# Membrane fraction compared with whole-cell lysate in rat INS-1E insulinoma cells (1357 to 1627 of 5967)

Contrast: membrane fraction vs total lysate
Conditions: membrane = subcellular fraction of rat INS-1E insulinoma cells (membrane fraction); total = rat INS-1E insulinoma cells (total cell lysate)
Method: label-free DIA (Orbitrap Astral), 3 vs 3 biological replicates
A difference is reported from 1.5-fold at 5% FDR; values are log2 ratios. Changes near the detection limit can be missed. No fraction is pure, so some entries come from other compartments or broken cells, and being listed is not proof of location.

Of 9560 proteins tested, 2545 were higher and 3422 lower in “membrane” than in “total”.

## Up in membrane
Sptlc1 (Serine palmitoyltransferase 1) [+1.2, 3/3 agree]
Snx14 (Sorting nexin 14) [+1.2, 3/3 agree]
Tmc4 (Voltage-gated chloride channel TMC4) [+1.2, 3/3 agree]
Slc25a46 (Mitochondrial outer membrane protein SLC25A46) [+1.2, 3/3 agree]
Rabl3 (Rab-like protein 3) [+1.2, 3/3 agree]
Mtrfr (Mitochondrial translation release factor in rescue) [+1.2, 3/3 agree]
Nat8f4 (N-acetyltransferase 8 (GCN5-related) family member 4) [+1.2, 3/3 agree]
Lonp1 (Lon protease homolog, mitochondrial) [+1.2, 3/3 agree]
Tyw1 (tRNA 4-demethylwyosine synthase (AdoMet-dependent)) [+1.2, 3/3 agree]
Prr12 (Proline rich 12) [+1.2, 3/3 agree]
Tmem186 (Transmembrane protein 186) [+1.2, 3/3 agree]
Rusf1 (RUS family member 1) [+1.2, 3/3 agree]
Aptx (Aprataxin) [+1.2, 3/3 agree]
Asxl2 (ASXL transcriptional regulator 2) [+1.2, 3/3 agree]
Ssr4 (Translocon-associated protein subunit delta) [+1.2, 3/3 agree]
Coa5 (Cytochrome c oxidase assembly factor 5) [+1.2, 3/3 agree]
Zbtb14 (Zinc finger and BTB domain-containing protein 14) [+1.2, 3/3 agree]
Mboat7 (Leukocyte receptor cluster member 4) [+1.2, 3/3 agree]
Plpp7 (Inactive phospholipid phosphatase 7) [+1.2, 3/3 agree]
Alas1 (5-aminolevulinate synthase, non-specific, mitochondrial) [+1.2, 3/3 agree]
Med12 (Mediator complex subunit 12) [+1.2, 3/3 agree]
Paqr9 (Progestin and adipoQ receptor family member 9) [+1.2, 3/3 agree]
Yif1b (Protein YIF1) [+1.2, 3/3 agree]
Rexo1 (RNA exonuclease 1 homolog) [+1.2, 3/3 agree]
Pecr (Peroxisomal trans-2-enoyl-CoA reductase) [+1.2, 3/3 agree]
Uxs1 (UDP-glucuronic acid decarboxylase 1) [+1.2, 3/3 agree]
Slc30a6 (Zinc transporter 6) [+1.2, 3/3 agree]
Gpr89b (G protein-coupled receptor 89B) [+1.2, 3/3 agree]
Stim2 (Stromal interaction molecule 2) [+1.2, 3/3 agree]
Arl10 (ADP-ribosylation factor like GTPase 10) [+1.2, 3/3 agree]
Mmaa (Metabolism of cobalamin associated A) [+1.2, 3/3 agree]
Atp2a3 (Calcium-transporting ATPase) [+1.2, 3/3 agree]
Guf1 (GTP binding elongation factor GUF1) [+1.2, 3/3 agree]
Tmem131l (Transmembrane protein 131-like) [+1.2, 3/3 agree]
Spcs2 (Signal peptidase complex subunit 2) [+1.2, 3/3 agree]
Spock2 (SPARC/osteonectin, cwcv and kazal like domains proteoglycan 2) [+1.1, 3/3 agree]
Zfp1007l2 (Zinc finger protein 1007 like 2) [+1.1, 2/2 agree]
Maoa (Amine oxidase) [+1.1, 3/3 agree]
Mocs1 (Molybdenum cofactor biosynthesis protein 1) [+1.1, 3/3 agree]
Atm (Serine-protein kinase ATM) [+1.1, 3/3 agree]
Suclg1 (Succinate--CoA ligase [ADP/GDP-forming] subunit alpha, mitochondrial) [+1.1, 3/3 agree]
Syt1 (Synaptotagmin-1) [+1.1, 3/3 agree]
Atl2 (Atlastin GTPase 2) [+1.1, 3/3 agree]
Ptcd3 (Small ribosomal subunit protein mS39) [+1.1, 3/3 agree]
Ctso (Cathepsin O) [+1.1, 3/3 agree]
Gtf2i (General transcription factor II-I) [+1.1, 3/3 agree]
Micos13 (MICOS complex subunit MIC13) [+1.1, 3/3 agree]
Copg1 (Coatomer subunit gamma-1) [+1.1, 3/3 agree]
Abcd3 (ATP-binding cassette sub-family D member 3) [+1.1, 3/3 agree]
Agk (Acylglycerol kinase, mitochondrial) [+1.1, 3/3 agree]
Ret (Proto-oncogene tyrosine-protein kinase receptor Ret) [+1.1, 3/3 agree]
Gpkow (G-patch domain and KOW motifs-containing protein) [+1.1, 3/3 agree]
Nalf1 (NALCN channel auxiliary factor 1) [+1.1, 3/3 agree]
Pex10 (Peroxisome biogenesis factor 10) [+1.1, 3/3 agree]
Dnajc22 (DnaJ homolog subfamily C member 22) [+1.1, 3/3 agree]
Pex2 (Peroxisome biogenesis factor 2) [+1.1, 3/3 agree]
Rif1 (Telomere-associated protein RIF1) [+1.1, 3/3 agree]
Bckdhb (2-oxoisovalerate dehydrogenase subunit beta, mitochondrial) [+1.1, 3/3 agree]
Ift43 (Intraflagellar transport 43) [+1.1, 3/3 agree]
Mterf4 (Transcription termination factor 4, mitochondrial) [+1.1, 3/3 agree]
Fmn2 (Formin 2) [+1.1, 3/3 agree]
Mt-atp8 (ATP synthase F(0) complex subunit 8) [+1.1, 3/3 agree]
Dmap1 (DNA methyltransferase 1-associated protein 1) [+1.1, 3/3 agree]
Hnrnpul1 (Heterogeneous nuclear ribonucleoprotein U-like 1) [+1.1, 3/3 agree]
Sdc4 (Syndecan-4) [+1.1, 3/3 agree]
Rfc1 (Replication factor C subunit 1) [+1.1, 3/3 agree]
Pdzd8 (PDZ domain-containing protein 8) [+1.1, 3/3 agree]
Fastkd2 (FAST kinase domains 2) [+1.1, 3/3 agree]
Copb1 (Coatomer subunit beta) [+1.1, 3/3 agree]
Nars2 (asparagine--tRNA ligase) [+1.1, 3/3 agree]
Abcb10 (ATP-binding cassette sub-family B member 10, mitochondrial) [+1.1, 3/3 agree]
Bnip3 (BCL2 interacting protein 3) [+1.1, 3/3 agree]
Rad50 (DNA repair protein RAD50) [+1.1, 3/3 agree]
Rab29 (Ras-related protein Rab-7L1) [+1.1, 3/3 agree]
Cbr4 (3-oxoacyl-[acyl-carrier-protein] reductase) [+1.1, 3/3 agree]
Snx19 (Sorting nexin-19) [+1.1, 3/3 agree]
Mrps7 (Small ribosomal subunit protein uS7m) [+1.1, 3/3 agree]
Slc39a11 (Zinc transporter ZIP11) [+1.1, 3/3 agree]
Abcg1 (ATP binding cassette subfamily G member 1) [+1.1, 3/3 agree]
Aars2 (Alanine--tRNA ligase, mitochondrial) [+1.1, 3/3 agree]
Paqr4 (Progestin and adipoQ receptor family member 4) [+1.1, 3/3 agree]
Dgke (Diacylglycerol kinase) [+1.1, 3/3 agree]
Prpf40b (Pre-mRNA-processing factor 40 homolog B) [+1.1, 3/3 agree]
Mtif2 (Translation initiation factor IF-2, mitochondrial) [+1.1, 3/3 agree]
Nudt8 (Nudix hydrolase 8) [+1.1, 3/3 agree]
Hsdl2 (Hydroxysteroid dehydrogenase-like protein 2) [+1.1, 3/3 agree]
Esyt2 (Extended synaptotagmin-2) [+1.1, 3/3 agree]
Nsun5 (28S rRNA (cytosine-C(5))-methyltransferase) [+1.1, 3/3 agree]
Tmem135 (Transmembrane protein 135) [+1.1, 3/3 agree]
Clpb (Mitochondrial disaggregase) [+1.1, 3/3 agree]
Slc10a7 (Sodium/bile acid cotransporter 7) [+1.1, 3/3 agree]
Zdhhc7 (Palmitoyltransferase ZDHHC7) [+1.1, 3/3 agree]
Sdr39u1 (Short chain dehydrogenase/reductase family 39U, member 1) [+1.1, 3/3 agree]
Hsd17b12 (Very-long-chain 3-oxoacyl-CoA reductase) [+1.1, 3/3 agree]
Fam76a (Family with sequence similarity 76, member A) [+1.1, 3/3 agree]
Rcn3 (Reticulocalbin-3) [+1.1, 3/3 agree]
C1qbp (Complement component 1 Q subcomponent-binding protein, mitochondrial) [+1.1, 3/3 agree]
Wnt4 (Protein Wnt) [+1.1, 3/3 agree]
Itpr1 (Inositol 1,4,5-trisphosphate receptor) [+1.1, 3/3 agree]
Mrps18c (Glycerol-3-phosphate acyltransferase 3) [+1.1, 3/3 agree]
Ppp1r3f (Protein phosphatase 1, regulatory subunit 3F) [+1.1, 3/3 agree]
Coq3 (Ubiquinone biosynthesis O-methyltransferase, mitochondrial) [+1.1, 3/3 agree]
Tap1 (Antigen peptide transporter 1) [+1.1, 3/3 agree]
Slc66a3 (Solute carrier family 66 member 3) [+1.1, 3/3 agree]
Ppox (Amine oxidase) [+1.1, 3/3 agree]
Gadd45gip1 (Large ribosomal subunit protein mL64) [+1.1, 3/3 agree]
Fads6 (Fatty acid desaturase 6) [+1.1, 3/3 agree]
Slc30a9 (Proton-coupled zinc antiporter SLC30A9, mitochondrial) [+1.1, 3/3 agree]
Mrm2 (rRNA methyltransferase 2, mitochondrial) [+1.1, 3/3 agree]
Yipf3 (Protein YIPF3) [+1.1, 3/3 agree]
Gtpbp6 (Putative GTP-binding protein 6) [+1.1, 3/3 agree]
Tmco3 (Transmembrane and coiled-coil domains 3) [+1.1, 3/3 agree]
Gpaa1 (Glycosylphosphatidylinositol anchor attachment 1) [+1.1, 3/3 agree]
Setd1a ([histone H3]-lysine(4) N-methyltransferase) [+1.1, 3/3 agree]
Phf20 (PHD finger protein 20) [+1.1, 3/3 agree]
St7l (Small ribosomal subunit protein eS6) [+1.1, 3/3 agree]
Slc25a15 (Mitochondrial ornithine transporter 1) [+1.1, 3/3 agree]
Sin3a (Paired amphipathic helix protein Sin3a) [+1.1, 3/3 agree]
Hpse (Heparanase) [+1.1, 3/3 agree]
Slc25a30 (Kidney mitochondrial carrier protein 1) [+1.1, 3/3 agree]
Sptlc2 (Serine palmitoyltransferase 2) [+1.1, 3/3 agree]
Elovl6 (Very long chain fatty acid elongase 6) [+1.1, 3/3 agree]
Tmem259 (Transmembrane protein 259) [+1.1, 3/3 agree]
Chrnb2 (Neuronal acetylcholine receptor subunit beta-2) [+1.1, 3/3 agree]
Ergic2 (Endoplasmic reticulum-Golgi intermediate compartment protein) [+1.1, 3/3 agree]
Pnpla6 (Patatin-like phospholipase domain containing 6) [+1.1, 3/3 agree]
Tgfbr1 (TGF-beta receptor type-1) [+1.1, 3/3 agree]
Atp7a (Copper-transporting ATPase 1) [+1.1, 3/3 agree]
Dnajb12 (DnaJ heat shock protein family (Hsp40) member B12) [+1.1, 3/3 agree]
Mrps9 (Small ribosomal subunit protein uS9m) [+1.1, 3/3 agree]
Acadsb (Short/branched chain specific acyl-CoA dehydrogenase, mitochondrial) [+1.1, 3/3 agree]
Sacm1l (Phosphatidylinositol-3-phosphatase SAC1) [+1.1, 3/3 agree]
Pgap4 (GPI-N-acetylgalactosamine transferase PGAP4) [+1.1, 3/3 agree]
Erlin2 (Erlin-2) [+1.1, 3/3 agree]
Erlin1 (Erlin-1) [+1.1, 3/3 agree]
Tmem184a (Transmembrane protein 184A) [+1.1, 3/3 agree]

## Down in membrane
Cdc37 (Hsp90 co-chaperone Cdc37) [-3.7, 3/3 agree]
Nup205 (Nucleoporin 205) [-3.7, 3/3 agree]
Arpc1b (Actin-related protein 2/3 complex subunit 1B) [-3.7, 3/3 agree]
Dnmt3a (DNA (cytosine-5)-methyltransferase 3A) [-3.7, 3/3 agree]
Ykt6 (Synaptobrevin homolog YKT6) [-3.7, 3/3 agree]
Arpc1a (Actin-related protein 2/3 complex subunit 1A) [-3.7, 3/3 agree]
Arhgef1 (Rho guanine nucleotide exchange factor 1) [-3.7, 3/3 agree]
Cfl1 (Cofilin-1) [-3.7, 3/3 agree]
Nemp1 (Signal transducer and activator of transcription) [-3.7, 3/3 agree]
Scrn3 (Secernin 3) [-3.7, 2/2 agree]
Dcun1d2 (DCN1-like protein) [-3.7, 2/2 agree]
Sec31a (Protein transport protein Sec31A) [-3.7, 3/3 agree]
Hspbap1 (HSPB1-associated protein 1) [-3.7, 3/3 agree]
Gbp7 (Guanylate binding protein 7) [-3.7, 2/2 agree]
Fam135a (Family with sequence similarity 135, member A) [-3.7, 3/3 agree]
Pctp (Phosphatidylcholine transfer protein) [-3.7, 3/3 agree]
G6pdx (Glucose-6-phosphate 1-dehydrogenase) [-3.7, 3/3 agree]
Eef2 (Elongation factor 2) [-3.7, 3/3 agree]
Arhgap1 (Rho GTPase activating protein 1) [-3.7, 3/3 agree]
Anks1a (Ankyrin repeat and SAM domain-containing protein 1A) [-3.7, 3/3 agree]
Uevld (UEV and lactate/malate dehyrogenase domains) [-3.7, 2/2 agree]
Asnsd1 (Asparagine synthetase domain-containing protein 1) [-3.7, 2/2 agree]
Pik3r1 (Phosphatidylinositol 3-kinase regulatory subunit alpha) [-3.7, 3/3 agree]
Nup93 (Nuclear pore complex protein Nup93) [-3.7, 3/3 agree]
Rabggta (Geranylgeranyl transferase type-2 subunit alpha) [-3.7, 2/2 agree]
Pycr3 (Pyrroline-5-carboxylate reductase 3) [-3.7, 3/3 agree]
Nasp (Nuclear autoantigenic sperm protein) [-3.7, 3/3 agree]
Impdh1 (Inosine-5'-monophosphate dehydrogenase 1) [-3.7, 3/3 agree]
Cttn (Src substrate cortactin) [-3.7, 3/3 agree]
Rbx1 (cullin-RING-type E3 NEDD8 transferase) [-3.7, 3/3 agree]
Isyna1 (Inositol-3-phosphate synthase 1) [-3.7, 3/3 agree]
Dpp9 (dipeptidyl-peptidase IV) [-3.7, 3/3 agree]
Pgm5 (Phosphoglucomutase 5) [-3.7, 3/3 agree]
Tbc1d15 (TBC1 domain family, member 15) [-3.7, 3/3 agree]
Gsdme (Gasdermin E) [-3.7, 3/3 agree]
Cab39 (Calcium binding protein 39) [-3.7, 3/3 agree]
Pxn (Paxillin) [-3.7, 3/3 agree]
Rac3 (Rac family small GTPase 3) [-3.7, 3/3 agree]
Ptpn6 (Tyrosine-protein phosphatase non-receptor type) [-3.7, 3/3 agree]
LOC134480898 (Glyceraldehyde-3-phosphate dehydrogenase) [-3.6, 3/3 agree]
Irf3 (Interferon regulatory factor 3) [-3.6, 3/3 agree]
Pde1c (Phosphodiesterase) [-3.6, 3/3 agree]
A0ABK0LCT6 (SH3 domain-binding glutamic acid-rich-like protein 1) [-3.6, 2/2 agree]
Acaca (Acetyl-CoA carboxylase 1) [-3.6, 3/3 agree]
Pdxp (Chronophin) [-3.6, 2/2 agree]
Ranbp3 (Ran-binding protein 3) [-3.6, 3/3 agree]
Lrrc40 (Leucine rich repeat containing 40) [-3.6, 3/3 agree]
Usp4 (Ubiquitin carboxyl-terminal hydrolase 4) [-3.6, 3/3 agree]
Nle1 (Notchless protein homolog 1) [-3.6, 3/3 agree]
Parva (Alpha-parvin) [-3.6, 3/3 agree]
Nt5c3b (7-methylguanosine phosphate-specific 5'-nucleotidase) [-3.6, 3/3 agree]
Hars1 (Histidine--tRNA ligase, cytoplasmic) [-3.6, 3/3 agree]
Rtca (RNA 3'-terminal phosphate cyclase) [-3.6, 3/3 agree]
Txndc9 (Thioredoxin domain-containing protein 9) [-3.6, 3/3 agree]
Arhgap35 (Rho GTPase-activating protein 35) [-3.6, 3/3 agree]
Wdr4 (WD repeat domain 4) [-3.6, 3/3 agree]
Ppp6r1 (Protein phosphatase 6, regulatory subunit 1) [-3.6, 3/3 agree]
Gphn (Gephyrin) [-3.6, 3/3 agree]
Ube2e2 (Ubiquitin-conjugating enzyme E2E 2) [-3.6, 3/3 agree]
Hsp90aa1 (Heat shock protein HSP 90-alpha) [-3.6, 3/3 agree]
Stat5b (Signal transducer and activator of transcription) [-3.6, 3/3 agree]
Wdr44 (WD repeat-containing protein 44) [-3.6, 3/3 agree]
Actr2 (Actin-related protein 2) [-3.6, 3/3 agree]
Rock1 (Rho-associated protein kinase) [-3.6, 3/3 agree]
Arpc2 (Actin-related protein 2/3 complex subunit 2) [-3.6, 3/3 agree]
Pfkfb4 (6-phosphofructo-2-kinase/fructose-2,6-bisphosphatase 4) [-3.6, 2/2 agree]
Impdh2 (Inosine-5'-monophosphate dehydrogenase 2) [-3.6, 3/3 agree]
Fem1c (Protein fem-1 homolog C) [-3.6, 2/2 agree]
Sephs1 (Selenide, water dikinase 1) [-3.6, 3/3 agree]
Actr3 (Actin-related protein 3) [-3.6, 3/3 agree]
ENSRNOG00000070921 (SEC24 homolog D, COPII coat complex component) [-3.6, 3/3 agree]
Stk4 (non-specific serine/threonine protein kinase) [-3.6, 3/3 agree]
Relch (RAB11-binding protein RELCH) [-3.6, 3/3 agree]
Cfap36 (Cilia- and flagella-associated protein 36) [-3.6, 2/2 agree]
Ric8a (Chaperone Ric-8A) [-3.6, 3/3 agree]
Chmp1b (Charged multivesicular body protein 1B) [-3.6, 3/3 agree]
Chmp2b (Charged multivesicular body protein 2B) [-3.6, 3/3 agree]
Cpne2 (Copine-2) [-3.6, 3/3 agree]
Zfyve19 (Zinc finger FYVE-type containing 19) [-3.6, 3/3 agree]
Amdhd2 (N-acetylglucosamine-6-phosphate deacetylase) [-3.6, 2/2 agree]
AABR07034928.1 (BolA family member 2) [-3.5, 2/2 agree]
Tab1 (TGF-beta activated kinase 1/MAP3K7 binding protein 1) [-3.5, 3/3 agree]
Rab3ip (Rab-3A-interacting protein) [-3.5, 2/2 agree]
Sumo1 (Small ubiquitin-related modifier 1) [-3.5, 3/3 agree]
Stambp (STAM-binding protein) [-3.5, 3/3 agree]
Ptpn12 (Tyrosine-protein phosphatase non-receptor type 12) [-3.5, 2/2 agree]
Sec24a (SEC24 homolog A, COPII coat complex component) [-3.5, 3/3 agree]
Pank3 (Pantothenate kinase 3) [-3.5, 3/3 agree]
Ssna1 (SS nuclear autoantigen 1) [-3.5, 2/2 agree]
Mettl13 (eEF1A lysine and N-terminal methyltransferase) [-3.5, 3/3 agree]
Cnn3 (Calponin-3) [-3.5, 3/3 agree]
Tsc22d4 (TSC22 domain family protein 4) [-3.5, 3/3 agree]
Tsnax (Translin-associated protein X) [-3.5, 3/3 agree]
Setd7 (Histone-lysine N-methyltransferase SETD7) [-3.5, 3/3 agree]
Nfkbib (NF-kappa-B inhibitor beta) [-3.5, 2/2 agree]
Pygl (Glycogen phosphorylase, liver form) [-3.5, 2/2 agree]
Ccdc43 (Coiled-coil domain-containing protein 43) [-3.5, 3/3 agree]
Ide (Insulin-degrading enzyme) [-3.5, 3/3 agree]
Snca (Alpha-synuclein) [-3.5, 3/3 agree]
Gars1 (Glycine--tRNA ligase) [-3.5, 3/3 agree]
Ltbp1 (Tetratricopeptide repeat protein 27) [-3.5, 2/2 agree]
Chm (Rab proteins geranylgeranyltransferase component A) [-3.5, 3/3 agree]
Uckl1 (Uridine-cytidine kinase) [-3.5, 3/3 agree]
Rilpl1 (RILP-like protein 1) [-3.5, 3/3 agree]
Nup88 (Nuclear pore complex protein Nup88) [-3.5, 3/3 agree]
Nup98 (Nuclear pore complex protein Nup98-Nup96) [-3.5, 3/3 agree]
Rrm1 (Ribonucleoside-diphosphate reductase) [-3.5, 3/3 agree]
Ppp4r1 (Serine/threonine-protein phosphatase 4 regulatory subunit 1) [-3.5, 3/3 agree]
Ran (GTP-binding nuclear protein Ran) [-3.5, 3/3 agree]
Stip1 (Stress-induced-phosphoprotein 1) [-3.5, 3/3 agree]
Rela (Transcription factor p65) [-3.5, 3/3 agree]
Diaph1 (Protein diaphanous homolog 1) [-3.5, 3/3 agree]
Mapre2 (Microtubule-associated protein RP/EB family member 2) [-3.5, 3/3 agree]
Sos1 (SOS Ras/Rac guanine nucleotide exchange factor 1) [-3.5, 3/3 agree]
Uprt (Uracil phosphoribosyltransferase homolog) [-3.5, 3/3 agree]
Bclaf1 (Mitochondrial fission regulator 2) [-3.5, 3/3 agree]
Pak1 (Serine/threonine-protein kinase PAK 1) [-3.5, 3/3 agree]
Snx1 (Sorting nexin-1) [-3.5, 3/3 agree]
Wbp2 (WW domain binding protein 2) [-3.5, 3/3 agree]
Ankrd13d (Ankyrin repeat domain 13D) [-3.5, 3/3 agree]
Dpysl3 (Dihydropyrimidinase-related protein 3) [-3.5, 3/3 agree]
Usp9x (ubiquitinyl hydrolase 1) [-3.5, 3/3 agree]
Atg7 (Ubiquitin-like modifier-activating enzyme ATG7) [-3.5, 3/3 agree]
Sepsecs (O-phosphoseryl-tRNA(Sec) selenium transferase) [-3.5, 3/3 agree]
Rnf14 (E3 ubiquitin-protein ligase RNF14) [-3.5, 3/3 agree]
Tuft1 (Tuftelin 1) [-3.5, 2/2 agree]
Cse1l (Exportin-2) [-3.5, 3/3 agree]
Plcg1 (1-phosphatidylinositol 4,5-bisphosphate phosphodiesterase gamma) [-3.5, 3/3 agree]
Ccdc91 (Coiled-coil domain-containing protein 91) [-3.5, 3/3 agree]
Gan (Gigaxonin) [-3.5, 2/2 agree]
Mapk9 (Mitogen-activated protein kinase 9) [-3.5, 3/3 agree]
Tbc1d8b (TBC1 domain family member 8B) [-3.5, 3/3 agree]
Smap1 (Small ArfGAP 1) [-3.4, 3/3 agree]
Cyrib (CYFIP related Rac1 interactor B) [-3.4, 3/3 agree]
AC139642.2 (Coiled-coil domain-containing protein 72) [-3.4, 3/3 agree]